**Myosin light chain kinase 2 (MYLK2) in Sus scrofa**

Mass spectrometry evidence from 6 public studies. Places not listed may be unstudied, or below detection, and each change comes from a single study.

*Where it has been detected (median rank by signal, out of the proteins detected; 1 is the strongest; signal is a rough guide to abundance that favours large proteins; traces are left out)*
fermented sausage (Sus scrofa with Lactococcus lactis); rank 160 of 1900 (1 study)
longissimus dorsi muscle; rank 300 of 5100 (1 study)
skeletal muscle; rank 160 of 780 (1 study)
skeletal muscle; rank 310 of 1900 (2 studies, 270 to 360)

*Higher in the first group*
longissimus dorsi muscle of large-body Lijiang pigs | 6 months vs 0 months old, large-body Lijiang pigs | 3x (n=3)
longissimus dorsi muscle of small-body Lijiang pigs | 6 months vs 0 months old, small-body Lijiang pigs | 2.5x (n=3)
exudate from pork longissimus lumborum muscle, peptides below 10 kDa | storage at 25 C for 15 hours vs fresh | 6.8x (n=3)

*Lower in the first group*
skeletal muscle (tibialis cranialis) of 3.5-month-old pigs | Duchenne muscular dystrophy model (DMD exon 52 deletion) vs wild type | 2.3x (n=3)